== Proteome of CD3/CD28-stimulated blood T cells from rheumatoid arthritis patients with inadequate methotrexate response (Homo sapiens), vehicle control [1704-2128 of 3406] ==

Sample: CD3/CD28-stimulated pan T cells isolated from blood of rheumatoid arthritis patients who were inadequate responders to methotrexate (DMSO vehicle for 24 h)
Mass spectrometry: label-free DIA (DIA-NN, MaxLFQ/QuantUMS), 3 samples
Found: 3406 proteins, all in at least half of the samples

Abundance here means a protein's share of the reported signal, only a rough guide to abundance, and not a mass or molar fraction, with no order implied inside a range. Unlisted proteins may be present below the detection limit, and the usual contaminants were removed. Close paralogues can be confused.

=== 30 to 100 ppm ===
AAMP [Q13685]
ABHD10 [Q9NUJ1]
ACADS [P16219]
ACAT1 [P24752]
ACOT7 [O00154]
ACSL1 [P33121]
ACSL5 [Q9ULC5]
ADPRS [Q9NX46]
AGPAT5 [Q9NUQ2]
AK2 [P54819]
AKAP8 [O43823]
AKR7A2 [O43488]
AMY1B/AMY1C/AMY1A/… [P0DTE7]
ANKHD1 [Q8IWZ3]
AP1S1 [P61966]
AP2A2 [O94973]
AP3B1 [O00203]
ARHGAP15 [Q53QZ3]
ARHGAP17 [Q68EM7]
ARHGAP18 [Q8N392]
ARL1 [P40616]
ARPP19 [P56211]
ARRB1 [P49407]
ARRB2 [P32121]
ATAD3B [Q5T9A4]
ATP13A1 [Q9HD20]
ATP2C1 [P98194]
ATP5MG [O75964]
BAZ1A [Q9NRL2]
BCKDHB [P21953]
BDH1 [Q02338]
BIN1 [O00499]
BRCC3 [P46736]
BST1 [Q10588]
BTK [Q06187]
C11orf98 [E9PRG8]
C9orf78 [Q9NZ63]
CAB39 [Q9Y376]
CAMK4 [Q16566]
CCDC59 [Q9P031]
CD3G [P09693]
CD7 [P09564]
CD81 [P60033]
CDC23 [Q9UJX2]
CDK7 [P50613]
CELF1 [Q92879]
CIAO1 [O76071]
CISD2 [Q8N5K1]
CLEC3B [P05452]
CNOT1 [A5YKK6]
CNPY3 [Q9BT09]
COMT [P21964]
COPS3 [Q9UNS2]
COPS7B [Q9H9Q2]
CORO1B [Q9BR76]
CPSF1 [Q10570]
CRYBG1 [Q9Y4K1]
CSNK1A1 [P48729]
CSTB [P04080]
CSTF3 [Q12996]
CTSS [P25774]
CUTC [Q9NTM9]
CWF19L1 [Q69YN2]
CYP20A1 [Q6UW02]
DARS2 [Q6PI48]
DCAF13 [Q9NV06]
DCK [P27707]
DDX51 [Q8N8A6]
DDX54 [Q8TDD1]
DERA [Q9Y315]
DERL1 [Q9BUN8]
DERL2 [Q9GZP9]
DHX29 [Q7Z478]
DIP2B [Q9P265]
DNAJC13 [O75165]
DNAJC2 [Q99543]
DPP4 [P27487]
DPP9 [Q86TI2]
DYSF [O75923]
EBP [Q15125]
EEFSEC [P57772]
EFEMP1 [Q12805]
EIF1B [O60739]
EIF2B5 [Q13144]
ELAC2 [Q9BQ52]
ELOVL5 [Q9NYP7]
ERP44 [Q9BS26]
ETHE1 [O95571]
EXOSC10 [Q01780]
EXOSC2 [Q13868]
EXOSC3 [Q9NQT5]
EXOSC6 [Q5RKV6]
FAM107B [Q9H098]
FAM162A [Q96A26]
FAM169A [Q9Y6X4]
FAM98A [Q8NCA5]
FCER2 [P06734]
FDFT1 [P37268]
FDXR [P22570]
FIP1L1 [Q6UN15]
FKBP11 [Q9NYL4]
FKBP8 [Q14318]
FLNB [O75369]
FN3K [Q9H479]
FRG1 [Q14331]
GABPA [Q06546]
GALK1 [P51570]
GBP4 [Q96PP9]
GEMIN4 [P57678]
GHDC [Q8N2G8]
GIGYF2 [Q6Y7W6]
GIT2 [Q14161]
GLG1 [Q92896]
GMDS [O60547]
GMFG [O60234]
GMPPB [Q9Y5P6]
GNL2 [Q13823]
GPS1 [Q13098]
GPX1 [P07203]
GRK6 [P43250]
GSDMD [P57764]
GSK3A [P49840]
GSPT2 [Q8IYD1]
GUSB [P08236]
GZMM [P51124]
HAGH [Q16775]
HEXIM1 [O94992]
HIBCH [Q6NVY1]
HLA-E [P13747]
HNRNPLL [Q8WVV9]
HSDL2 [Q6YN16]
IBA57 [Q5T440]
ICAM1 [P05362]
IDE [P14735]
IDH3A [P50213]
IGF2R [P11717]
IGLL5 [B9A064]
IKZF1 [Q13422]
IL2RA [P01589]
IPO4 [Q8TEX9]
ITGA2 [P17301]
ITSN2 [Q9NZM3]
JAK3 [P52333]
JAM3 [Q9BX67]
JUND [P17535]
KPNA4 [O00629]
KRAS [P01116]
KRI1 [Q8N9T8]
KYAT3 [Q6YP21]
LACTB [P83111]
LAMP2 [P13473]
LANCL1 [O43813]
LANCL2 [Q9NS86]
LAS1L [Q9Y4W2]
LNPEP [Q9UIQ6]
LY75 [O60449]
MAD1L1 [Q9Y6D9]
MAD2L1 [Q13257]
MAP1S [Q66K74]
MAP2K6 [P52564]
MAP7D1 [Q3KQU3]
MAPK3 [P27361]
MAPRE1 [Q15691]
MAT2B [Q9NZL9]
MCCC1 [Q96RQ3]
MCU [Q8NE86]
MDN1 [Q9NU22]
MFAP1 [P55081]
MFN2 [O95140]
MIDEAS [Q6PJG2]
MLF2 [Q15773]
MMUT [P22033]
MOB4 [Q9Y3A3]
MPHOSPH10 [O00566]
MRPL22 [Q9NWU5]
MRPL24 [Q96A35]
MRPL41 [Q8IXM3]
MRPL47 [Q9HD33]
MRPS18B [Q9Y676]
MRPS23 [Q9Y3D9]
MRPS31 [Q92665]
MRPS7 [Q9Y2R9]
MTSS1 [O43312]
MVD [P53602]
NAA50 [Q9GZZ1]
NAE1 [Q13564]
NASP [P49321]
NCOA5 [Q9HCD5]
NDUFA13 [Q9P0J0]
NDUFA6 [P56556]
NDUFAF2 [Q8N183]
NDUFS4 [O43181]
NEDD8 [Q15843]
NEK9 [Q8TD19]
NELFA [Q9H3P2]
NFATC2 [Q13469]
NIP7 [Q9Y221]
NIPSNAP2 [O75323]
NIT2 [Q9NQR4]
NKRF [A0AAG2UWQ9]
NMT2 [O60551]
NOB1 [Q9ULX3]
NOC2L [Q9Y3T9]
NOL10 [Q9BSC4]
NOL11 [Q9H8H0]
NOL6 [Q9H6R4]
NOL7 [Q9UMY1]
NOL9 [Q5SY16]
NOMO1 [Q15155]
NOP53 [Q9NZM5]
NRBP1 [Q9UHY1]
NRM [Q8IXM6]
NUP133 [Q8WUM0]
NUP153 [P49790]
NUP88 [Q99567]
NXF1 [Q9UBU9]
OCIAD1 [Q9NX40]
OGFR [Q9NZT2]
OSBP [P22059]
OSTF1 [Q92882]
OXA1L [Q15070]
PACS1 [Q6VY07]
PAK1IP1 [Q9NWT1]
PARN [O95453]
PCK2 [Q16822]
PDCD4 [Q53EL6]
PDE12 [Q6L8Q7]
PDIA5 [Q14554]
PDPR [Q8NCN5]
PDS5B [Q9NTI5]
PDXK [O00764]
PELP1 [Q8IZL8]
PERP [Q96FX8]
PEX11B [O96011]
PFAS [O15067]
PFKFB3 [Q16875]
PFKM [P08237]
PGRMC2 [O15173]
PHAX [Q9H814]
PHF6 [Q8IWS0]
PICALM [Q13492]
PIK3C3 [Q8NEB9]
PITHD1 [Q9GZP4]
PITPNA [Q00169]
PITRM1 [Q5JRX3]
PKN1 [Q16512]
PMM2 [O15305]
PMPCB [O75439]
PNO1 [Q9NRX1]
POLDIP2 [Q9Y2S7]
POLDIP3 [Q9BY77]
POLR1G [O15446]
PPAT [Q06203]
PPIL4 [Q8WUA2]
PPM1A [P35813]
PPM1F [P49593]
PPP1CC [P36873]
PPP1R11 [O60927]
PPP2R5C [Q13362]
PPP3CC [P48454]
PPP4R2 [Q9NY27]
PPP4R3A [Q6IN85]
PRDX5 [P30044]
PREB [Q9HCU5]
PRIM1 [P49642]
PRKAR1B [P31321]
PRKRA [O75569]
PROS1 [P07225]
PRPF4 [O43172]
PRRC1 [Q96M27]
PSD4 [Q8NDX1]
PSMB2 [P49721]
PSMB6 [P28072]
PSMD13 [Q9UNM6]
PSME3 [P61289]
PTPN11 [Q06124]
PUS1 [Q9Y606]
PWP2 [Q15269]
PYCR2 [Q96C36]
Q6ZSR9 – Uncharacterized protein FLJ45252
RAB3GAP2 [Q9H2M9]
RAB5B [P61020]
RANBP3 [Q9H6Z4]
RASGRP2 [Q7LDG7]
RBM17 [Q96I25]
RBM26 [Q5T8P6]
RBM28 [Q9NW13]
RBM34 [P42696]
RCL1 [Q9Y2P8]
RFC2 [P35250]
RFTN1 [Q14699]
RIC8A [Q9NPQ8]
RIGI [O95786]
RIOK1 [Q9BRS2]
RIPK1 [Q13546]
RNASEH2B [Q5TBB1]
RNF20 [Q5VTR2]
RNMT [O43148]
RNPEP [Q9H4A4]
RPA2 [P15927]
RPL39/RPL39P5 [P62891]
RPRD2 [Q5VT52]
RPSA [P08865]
RRM1 [P23921]
RSRC2 [Q7L4I2]
RTCA [O00442]
RTF2 [Q9BY42]
SARS2 [Q9NP81]
SDAD1 [Q9NVU7]
SEC13 [P55735]
SEC23IP [Q9Y6Y8]
SENP3 [Q9H4L4]
SEPTIN11 [Q9NVA2]
SGPL1 [O95470]
SH2D1A [O60880]
SH3GLB1 [Q9Y371]
SIN3A [Q96ST3]
SKIC3 [Q6PGP7]
SLBP [Q14493]
SLC16A3 [O15427]
SLC25A12 [O75746]
SLC25A22 [Q9H936]
SLC29A1 [Q99808]
SLC43A3 [Q8NBI5]
SLC44A2 [Q8IWA5]
SMAD2 [Q15796]
SMARCA2 [P51531]
SMARCC1 [Q92922]
SMARCD2 [Q92925]
SMARCE1 [Q969G3]
SMCHD1 [A6NHR9]
SMN1 [Q16637]
SNRPF [P62306]
SNX12 [Q9UMY4]
SOD2 [P04179]
SPATA13 [Q96N96]
SPTLC1 [O15269]
SRSF11 [Q05519]
STAT5B [P51692]
STAU1 [O95793]
STIM1 [Q13586]
SUGT1 [Q9Y2Z0]
SUPV3L1 [Q8IYB8]
SWAP70 [Q9UH65]
SYNGR2 [O43760]
TACO1 [Q9BSH4]
TAPBPL [Q9BX59]
TBC1D10C [Q8IV04]
TBL1XR1 [Q9BZK7]
THBS4 [P35443]
THOC6 [Q86W42]
TIAM1 [Q13009]
TIMM23 [O14925]
TKFC [Q3LXA3]
TLN2 [Q9Y4G6]
TM9SF4 [Q92544]
TMCO1 [Q9UM00]
TMEM205 [Q6UW68]
TMEM33 [P57088]
TNFAIP3 [P21580]
TP53BP1 [Q12888]
TRAC [P01848]
TRB [P0DTU4]
TRIM22 [Q8IYM9]
TRIP12 [Q14669]
TTC27 [Q6P3X3]
TTLL12 [Q14166]
TXNDC5 [Q8NBS9]
UBA5 [Q9GZZ9]
UBA7 [P41226]
UBAC2 [Q8NBM4]
UBE2E3 [Q969T4]
UBE2S [Q16763]
UBE3A [Q05086]
UBL5 [Q9BZL1]
UCK2 [Q9BZX2]
UFD1 [Q92890]
UFL1 [O94874]
UPP1 [Q16831]
UQCRC1 [P31930]
USP10 [Q14694]
USP9X [Q93008]
UTP14A [Q9BVJ6]
UTP15 [Q8TED0]
UTP18 [Q9Y5J1]
UTP3 [Q9NQZ2]
UTP6 [Q9NYH9]
VAC14 [Q08AM6]
VAMP8 [Q9BV40]
VPS16 [Q9H269]
VPS29 [Q9UBQ0]
VPS33A [Q96AX1]
WDR18 [Q9BV38]
WDR3 [Q9UNX4]
WDR37 [Q9Y2I8]
WDR46 [O15213]
WDR74 [Q6RFH5]
WDR82 [Q6UXN9]
XAB2 [Q9HCS7]
XPO7 [Q9UIA9]
ZMAT2 [Q96NC0]
ZNF593 [O00488]
ZNF830 [Q96NB3]
ZW10 [O43264]

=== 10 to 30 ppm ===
AATF [Q9NY61]
AGL [P35573]
AGO1 [Q9UL18]
ARHGEF7 [Q14155]
C8orf33 [Q9H7E9]
CERS2 [Q96G23]
CHMP7 [Q8WUX9]
CLASP1 [Q7Z460]
CRIP1 [P50238]
DDX52 [Q9Y2R4]
ESF1 [Q9H501]
FUBP3 [Q96I24]
NDRG1 [Q92597]
NUP155 [O75694]
RPAP3 [Q9H6T3]
RRAS2 [P62070]
TRMT1 [Q9NXH9]
UTP20 [O75691]
VTI1B [Q9UEU0]
ZC3H11A [O75152]
ZNF512 [Q96ME7]